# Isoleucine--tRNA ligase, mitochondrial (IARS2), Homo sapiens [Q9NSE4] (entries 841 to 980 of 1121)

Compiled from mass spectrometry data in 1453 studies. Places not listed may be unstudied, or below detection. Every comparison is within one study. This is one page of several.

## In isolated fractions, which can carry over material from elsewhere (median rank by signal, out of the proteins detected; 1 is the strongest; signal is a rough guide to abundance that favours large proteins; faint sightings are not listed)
  MDA-MB-231 cells, membranes  #280 of 4300 (1 study)
  MCF7 cells, membrane and organelle fraction  #190 of 1800 (1 study)
  Caco-2 cells, membranes  #230 of 2600 (1 study)
  iPSC-derived cortical neurons, insoluble fraction  #250 of 3200 (1 study)
  cerebral cortex, sarkosyl-insoluble fraction  #200 of 1800 (1 study)
  HEK293 cells, soluble fraction  #310 of 4300 (1 study)
  cerebral cortex, synaptoneurosomes  #360 of 5400 (1 study)
  pancreatic cancer cell lines, cell surface  #300 of 3600 (1 study)
  Huh7 cells, cytoplasm  #380 of 5700 (1 study)
  MDA-MB-231 cells, mitochondria  #230 of 2100 (1 study)
  RPMI 8226 cells, cell surface  #270 of 2900 (2 studies, 240 to 310)
  fibroblasts, mitochondria  #250 of 2300 (1 study)
  fibroblasts, organelles  #430 of 6700 (1 study)
  trophectoderm stem cells, nanovesicles  #240 of 2100 (1 study)
  HEK293T cells, FUS droplets  #270 of 2400 (1 study)
  cerebral cortex, insoluble fraction  #200 of 1200 (1 study)
  MIA PaCa-2 cells, soluble fraction  #270 of 2000 (1 study)
  angular gyrus, Sarkosyl-soluble fraction  #390 of 4000 (1 study)
  fibroblasts, organelles (Homo sapiens with Murine respirovirus)  #500 of 6700 (1 study)
  fibroblasts, mitochondria-enriched membranes  #340 of 3100 (1 study)
  HAP1 cells, mitochondria  #330 of 2700 (1 study)
  fibroblasts, nucleus  #510 of 6600 (1 study)
  MCF-12F cells, mitochondria  #290 of 2100 (1 study)
  glioblastoma cells, mitochondria-associated membranes  #570 of 7500 (1 study)
  plasma cells, cell surface  #400 of 3500 (1 study)
  kidney tubulointerstitium, extracellular matrix-enriched fraction  #270 of 1500 (1 study)
  fibroblasts, nucleus (Homo sapiens with Murine respirovirus)  #560 of 6600 (1 study)
  umbilical vein endothelial cells, mitochondria  #380 of 2900 (1 study)
  L363 cells, cell surface  #380 of 3000 (1 study)
  T47D cells, mitochondria  #350 of 2100 (1 study)
  retina, lysis buffer extract  #510 of 4400 (1 study)
  glomerulus, cellular fraction  #370 of 2300 (1 study)
  substantia nigra, synaptosomes  #250 of 1100 (1 study)
  spinal cord, synaptoneurosomes  #580 of 5500 (1 study)
  kidney organoids, cellular fraction  #520 of 4100 (1 study)
  DiFi cells, extracellular nanoparticles  #300 of 1300 (1 study)
  HD-MB03 cells, nucleus  #390 of 2200 (1 study)
  MDA-MB-231 cells, culture medium  #440 of 2700 (1 study)
  SiHa cells, cytoplasm  #400 of 2200 (1 study)
  HEK293 cells, nucleoplasm  #520 of 3700 (2 studies, 410 to 620)
  engineered vascular tissue, ECM-enriched extract (guanidine)  #760 of 7800 (1 study)
  liver, low-speed pellet  #530 of 3600 (1 study)
  kidney tubulointerstitium, cellular fraction  #400 of 2000 (1 study)
  C-33 A cells, cytoplasm  #430 of 2300 (1 study)
  skeletal muscle, mitochondria-enriched fraction  #300 of 1100 (1 study)
  engineered vascular tissue, soluble extract  #840 of 8100 (1 study)
  foreskin fibroblasts, cytoplasm  #760 of 5900 (1 study)
  DOK cells, migrasomes  #480 of 2300 (1 study)
  umbilical vein endothelial cells, mitochondria (Homo sapiens with Acinetobacter baumannii)  #520 of 2600 (1 study)
  HNSCC cell lines, culture medium  #570 of 3000 (1 study)
  myeloma plasma cells, cell surface  #470 of 2000 (1 study)
  kidney organoids, extracellular matrix  #630 of 3500 (1 study)
  HEK293F cells, microsomes  #640 of 3500 (1 study)
  HCT116 cells, cytoplasm  #600 of 3000 (2 studies, 520 to 670)
  MIA PaCa-2 cells, membranes  #520 of 2300 (1 study)
  cerebral cortex, microvessels  #860 of 6100 (1 study)
  RS4;11 cells, cell surface  #570 of 2600 (1 study)
  HCT116 cells, nucleus  #720 of 4100 (2 studies, 600 to 830)
  pancreatic stellate cells, cell surface  #470 of 1800 (1 study)
  glioblastoma cells, culture medium  #560 of 2300 (1 study)
  pancreatic cancer cell lines, culture medium  #490 of 1800 (1 study)
  K562 cells, lysosomes  #720 of 3700 (1 study)
  pancreatic cancer cell lines, nucleus  #630 of 2800 (1 study)
  skin, amyloid fibril extract  #520 of 1900 (1 study)
  MCF-7 cells, extracellular vesicles  #550 of 2100 (1 study)
  induced pluripotent stem cells, mitochondria-enriched membranes  #710 of 3300 (1 study)
  retina, RIPA buffer extract  #850 of 4600 (1 study)
  K562 cells, lysosomal insoluble fraction  #780 of 3600 (1 study)
  K562 cells, NP-40-soluble fraction  #980 of 5400 (1 study)
  16HBE14o- cells, microvesicles  #830 of 3800 (1 study)
  T128 cells, cell surface  #710 of 2800 (1 study)
  PC-3 cells, extracellular vesicles  #810 of 3600 (1 study)
  hippocampus, RIPA buffer extract  #870 of 4200 (1 study)
  HBEC34-KT cells, culture medium  #980 of 5000 (1 study)
  SK-BR-3 cells, membranes  #700 of 2500 (1 study)
  EBV B lymphoblastoid cells, cell surface  #750 of 2700 (1 study)
  N/TERT keratinocytes, cell surface  #770 of 2800 (1 study)
  NCCIT cells, membranes  #890 of 3400 (1 study)
  bronchial epithelial cells, mucus  #1000 of 4000 (1 study)
  HEK293F cells, cytoplasm  #1300 of 5700 (1 study)
  brain white matter, myelin  #1200 of 4600 (1 study)
  LNCaP cells, extracellular vesicles  #1100 of 3800 (1 study)
  cancer-associated fibroblasts, culture medium  #1200 of 4100 (1 study)
  hippocampus, lysis buffer extract  #1300 of 4300 (1 study)
  lung cancer cell lines, culture medium  #1200 of 4100 (1 study)
  fibroblasts, cytosol  #1500 of 6100 (1 study)
  IMR-90 cells, insoluble fraction  #1700 of 7300 (1 study)
  HEK293T cells, microsomes  #1500 of 5600 (1 study)
  fibroblasts, cytosol (Homo sapiens with Murine respirovirus)  #1600 of 5900 (1 study)
  IMR-90 cells, soluble fraction  #2000 of 7100 (1 study)

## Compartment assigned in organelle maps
  mitochondrion  U2OS cells, Flp-In 293 cells, MRC-5 cells, fibroblasts, HFFF2 cells, liver, HEK293 cells, SGBS adipocytes, THP-1 cells, iNeurons, iPSC-CMs, CFBE41o- cells, A549 cells

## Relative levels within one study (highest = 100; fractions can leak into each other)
  biliary tract cancer cell lines 100, liver cancer cell lines 39, breast cancer cell lines 38, ovary cancer cell lines 38, down to urinary tract cancer cells 20
  HCC2157 cells 100, MDA-MB-453 cells 82, HCC1599 cells 78, HCC1937 cells 75, down to BT-549 cells 50
  hepatocytes 100, Kupffer cells 38, hepatic stellate cells 24, liver sinusoidal endothelial cells 15
  RS4;11 cells cell surface 100, EBV B lymphoblastoid cells cell surface 86, BEL-1 cells cell surface 67, KOPN-8 cells cell surface 60, down to REH cells cell surface 16
  OCI-AML2 cells 100, HL-60 cells 93, OCI-AML3 cells 77, SKM-1 cells 70, down to SD-1 cells 27
  SH-4 cells 100, SK-MEL-1 cells 80, A375 cells 79, SK-MEL-3 cells 70, down to G-361 cells 45
  TT cells 100, SU.86.86 cells 79, KYSE-270 cells 54, COR-L24 cells 33
  AsPC-1 cells 100, MIA PaCa-2 cells 56, PL45 cells 53, Hs 766T cells 49
  Caco-2 cells membranes 100, SK-BR-3 cells membranes 32, PNT2 cells membranes 14
  NUGC cells 100, MKN cells 35, HFE cells 5
  fractions of trophectoderm stem cells: nanovesicles 100, whole 22, extracellular vesicles 5
  SK-N-AS cells 100, HEK293T cells 56, CAL-33 cells 54, Jurkat cells 46
  HEK293T cells 100, HCT116 cells 84, U2OS cells 69, RPE1 cells 48
  PLC/PRF/5 cells 100, HepG2 cells 97, SNU-182 cells 84, HuH-1 cells 75, down to HLE cells 40
  NCI-H1975 cells 100, MCF7 cells 99, SK-MEL-2 cells 98, NCI-H2030 cells 96, down to LPS141 cells 42
  Panc 10.05 cells 100, AsPC-1 cells 61, HPAC cells 61, MIA PaCa-2 cells 45, down to SW1990 cells 34
  LNCaP cells 100, HepG2 cells 97, A549 cells 64, Jurkat cells 47, down to RKO cells 19
  PLC/PRF/5 cells 100, HepG2 cells 97, SNU-182 cells 84, HuH-1 cells 76, down to HLE cells 40
  GIN31 cells 100, GIN8 cells 71, astrocytes 57, GIN28 cells 38
  OVSAHO cells 100, KURAMOCHI cells 95, A2780 cells 84, IGROV1 cells 60, down to CaOV3 cells 31
  fractions of neural stem cells: cytosol 100, whole 81, nucleus 25
  MCF10A cells 100, MDA-MB-231 cells 24, BT-549 cells 14
  fractions of HEK293T cells: whole 100, REEP5-positive ER membrane vesicles 73, microsomes 33
  fractions of HEK293T cells: whole 100, SEC61b-positive ER membrane vesicles 67, microsomes 20
  fractions of MDA-MB-231 cells: motile vesicles 100, blebbisomes 46, large extracellular vesicles 15, small extracellular vesicles 8

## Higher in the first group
  human 1BR3-hTERT immortalized fibroblasts; 6 Gy irradiation (48 h) vs untreated, in PBRM1 knockout cells: 1.5× (n=2)
  human 22Rv1 prostate cancer cells vs human RWPE-1 benign prostate epithelial cells; 22Rv1 prostate cancer cells vs benign RWPE-1 cells, both in MEM: 1.8× (n=3)
  human A1847 ovarian cancer cells; dBET6-resistant vs parental: 1.7× (n=4)
  human A1847 ovarian cancer cells; thalidomide-degrader-resistant vs parental: 1.7× (n=4)
  human bone marrow-derived mesenchymal stromal cells expanded in culture; adipogenic differentiation (14 days) vs undifferentiated: 1.6× (n=5)
  surgically resected breast tissue from patients with triple-negative breast cancer; triple-negative breast tumor vs matched adjacent non-tumor tissue: 1.7× (n=9)
  10-week cortical organoids differentiated from human induced pluripotent stem cells vs human induced pluripotent stem cells (UCLiOO017-A-1 line); cortical organoids (IDMA medium) vs undifferentiated iPSCs: 2.5× (n=3)
  10-week cortical organoids differentiated from human induced pluripotent stem cells vs human induced pluripotent stem cells (UCLiOO017-A-1 line); cortical organoids (BrainPhys medium) vs undifferentiated iPSCs: 3.4× (n=3)
  normal human dermal fibroblasts cultured in vitro; conversion into adipocyte-like cells vs non-converted fibroblasts: 2.7× (n=6)
  human neocortex-derived neuroepithelial stem cell cultures; 30 days of differentiation vs undifferentiated stem cells: 2× (n=3)
  human neocortex-derived neuroepithelial stem cell cultures; 60 days of differentiation vs undifferentiated stem cells: 3.6× (n=3)
  human neocortex-derived neuroepithelial stem cell cultures; 90 days of differentiation vs undifferentiated stem cells: 3.2× (n=3)
  human neocortex-derived neuroepithelial stem cell cultures; 120 days of differentiation vs undifferentiated stem cells: 3.6× (n=2)
  adipocytes differentiated in culture from stromal vascular fraction cells of human subcutaneous adipose tissue; rosiglitazone vs solvent control: 2.3× (n=7)
  human HaCaT keratinocyte cells transduced with lentiviral shRNA; filaggrin shRNA knockdown vs scrambled shRNA control: 1.5× (n=4)
  human HCC827 lung adenocarcinoma cells; gefitinib-resistant HCC827/GR vs parental HCC827: 3× (n=3)
  human HEK293 wild-type cells; hypoxia (1% O2, 1 week) vs normoxia (21% O2): 1.7× (n=3)
  human induced pluripotent stem cells undergoing hepatogenic differentiation; day 12 of hepatogenic differentiation vs day 0 undifferentiated: 1.7× (n=4)
  human induced pluripotent stem cells undergoing hepatogenic differentiation; day 12 of HC3X differentiation vs day 0 undifferentiated: 2.5× (n=4)
  human induced pluripotent stem cells undergoing hepatogenic differentiation; day 20 of HC3X differentiation vs day 0 undifferentiated: 3.3× (n=4)
  human HMC3 microglial cells; narciclasine (24 h) vs DMSO: 1.8× (n=3)
  human HMC3 microglial cells; Torin2 (24 h) vs DMSO: 2× (n=3)
  induced hepatocytes differentiated from human iPSCs in culture vs human induced pluripotent stem cells; induced hepatocytes vs iPSCs, both control: 2.8× (n=5)
  human hiPSC-derived Ngn2-induced neurons vs human hiPSCs; Ngn2-induced neurons (18 days) vs hiPSCs: 1.6× (n=2)